## Med27 – Mediator of RNA polymerase II transcription subunit 27 in Mus musculus

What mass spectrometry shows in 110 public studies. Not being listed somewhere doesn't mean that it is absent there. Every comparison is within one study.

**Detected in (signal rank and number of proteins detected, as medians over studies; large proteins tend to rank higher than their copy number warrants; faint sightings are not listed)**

  Pfa1 embryonic fibroblasts  #500 of 2800 (1 study)
  spermatocytes  #2900 of 7000 (1 study)
  Hepa 1-6 cells  #2700 of 6100 (2 studies, 1400 to 4000)
  immortalized bone marrow-derived macrophages  #2500 of 5100 (1 study)
  round spermatids  #2900 of 6100 (2 studies, 2700 to 3000)
  microglia  #3400 of 8300 (2 studies, 3300 to 3400)
  embryonic cerebral cortex  #3000 of 6200 (2 studies, 2400 to 3700)
  spermatogonia  #3000 of 5900 (2 studies, 2500 to 3500)
  naive CD4+ T cells  #2500 of 4200 (2 studies, 2400 to 2600)
  pluripotent stem cells  #3400 of 7000 (1 study)
  spinal cord neural stem cells  #3000 of 5400 (1 study)
  CGR8 cells  #3200 of 6000 (1 study)
  N9 microglia  #3300 of 6300 (1 study)
  activated B cells  #3800 of 7800 (2 studies, 3700 to 3800)
  embryonic stem cells  #3200 of 5300 (15 studies, middle half 2800 to 3400)
  MutuDC cells  #3500 of 6400 (1 study)
  embryonic fibroblasts  #3400 of 6000 (10 studies, middle half 2600 to 4000)
  pancreatic epithelial cells  #3300 of 5400 (1 study)
  NSC-34 cells  #3600 of 6300 (1 study)
  spinal cord stem cell cultures  #3900 of 7700 (1 study)
  somites  #3900 of 7500 (1 study)
  γδT17 cells  #3500 of 6100 (1 study)
  cytotoxic T cells  #3700 of 6800 (3 studies, 3400 to 3900)
  hepatoma cells  #4200 of 8600 (1 study)
  AML cells  #3400 of 5600 (1 study)
  B16-F10 cells  #3900 of 7400 (1 study)
  neocortex  #3300 of 5100 (1 study)
  Ba/F3 cells  #3300 of 5300 (2 studies, 3000 to 3600)
  MIN6 cells  #4200 of 8300 (1 study)
  posterior presomitic mesoderm  #4000 of 7400 (1 study)
  fibroblasts  #4100 of 7900 (1 study)
  small cell lung cancer cells  #3500 of 5700 (1 study)
  anterior presomitic mesoderm  #4100 of 7500 (1 study)
  blood progenitor cells  #4300 of 8300 (1 study)
  CD8+ T cells  #4000 of 7100 (9 studies, middle half 3100 to 4500)
  kidney  #3900 of 6800 (1 study)
  spleen B cells  #3700 of 5900 (2 studies, 3600 to 3800)
  BV-2 cells  #3800 of 6200 (3 studies, 3700 to 4300)
  T cells  #4200 of 7400 (1 study)
  C2C12 cells  #4300 of 7200 (1 study)
  pancreatic cancer cells  #4400 of 7100 (1 study)
  ovary  #4600 of 7900 (1 study)
  bone marrow-derived macrophages  #4400 of 7000 (2 studies, 3900 to 4800)
  ML-1 cells  #4400 of 7000 (1 study)
  cultured microglia  #4400 of 7000 (1 study)
  thymus  #4700 of 7900 (2 studies, 4700 to 4800)
  lymph node T cells  #4500 of 7000 (1 study)
  CD4+ T cells  #4700 of 7100 (3 studies, 4100 to 5200)
  B cells  #4600 of 6800 (2 studies, 4000 to 5200)
  Th2 cells  #4700 of 7100 (1 study)
  colon epithelial cells  #5000 of 7700 (1 study)
  glomeruli  #5700 of 9700 (1 study)
  IMG microglial cells  #5200 of 7700 (2 studies, 5100 to 5300)
  retina  #5400 of 7700 (1 study)
  spleen  #5700 of 8300 (3 studies, 5600 to 6300)
  testis  #5800 of 8400 (3 studies, 4600 to 6300)
  primary neurons  #6100 of 9200 (1 study)
  dorsal root ganglion  #6000 of 8800 (2 studies, 5400 to 6600)

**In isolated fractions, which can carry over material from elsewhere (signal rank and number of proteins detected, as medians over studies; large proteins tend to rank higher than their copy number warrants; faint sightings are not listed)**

  C2C12 cells, nucleus  #1300 of 5800 (1 study)

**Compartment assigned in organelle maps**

  nucleus  liver

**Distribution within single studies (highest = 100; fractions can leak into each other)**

  fractions of neural stem cells: nucleus 100, whole 36, cytosol 22

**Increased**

  B cells purified from lymph nodes of adult C57BL/6 mice | anti-IgM (40 h) vs naive | 1.8× (n=3)
  B cells purified from lymph nodes of adult C57BL/6 mice | anti-IgM + anti-CD40 (40 h) vs naive | 2.5× (n=3)
  B cells purified from lymph nodes of adult C57BL/6 mice | anti-IgM + anti-CD40 + IL-4 (40 h) vs naive | 2.2× (n=3)
  primary CD4+ T cells from mice transduced with an empty vector | CD3/CD28 activation for 24 h vs non-stimulated, empty vector | 1.5× (n=4)
  primary CD4+ T cells from mice transduced with an empty vector | CD3/CD28 activation for 48 h vs non-stimulated, empty vector | 1.7× (n=4)
  CD8+ T cells from wild-type mice | CD3/CD28 stimulation for 48 h vs not stimulated, Foxk1 knockout | 1.5× (n=4)
  EpCAM+ colonic epithelial cells sorted from distal colon of C57BL/6 mice | CRM12 C. rodentium-attached cells (6 dpi) vs uninfected | 1.3× (n=3)
  mouse embryonic fibroblasts and early iPSC colonies during reprogramming with Yamanaka factors | CYLD-deficient vs wild-type, day 4 of reprogramming | 1.5× (n=3)

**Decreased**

  membrane fraction of bone marrow cells from INR leukemic mice co-cultured with bone marrow endothelial cells | Compound 27 Elovl1 inhibitor (7 days) vs vehicle | 2.7× (n=3)
  brain of C57BL/6J mice | 4 weeks vs 1 week of age | quantified only in 1 week (n=9)
  cultured early preimplantation embryos of mice | cycloheximide (12 h) vs untreated (12 h) | quantified only in Control 12 h (n=2)
  kidney of C57BL/6J mice | 4 weeks vs 1 week of age | 2.2× (n=10)

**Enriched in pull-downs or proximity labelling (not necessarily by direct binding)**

  streptavidin pull-downs from mouse embryonic stem cells expressing a p300 proximity-labelling fusion | biotin-labelled p300 proximity pull-down vs no-biotin control | quantified only in Plus biotin (n=6)

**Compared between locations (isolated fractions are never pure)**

  mouse neural stem cells | nucleus vs whole cell input | 2.6× higher (n=4)
  mouse neural stem cells | nucleus vs cytosol | 4× higher (n=4)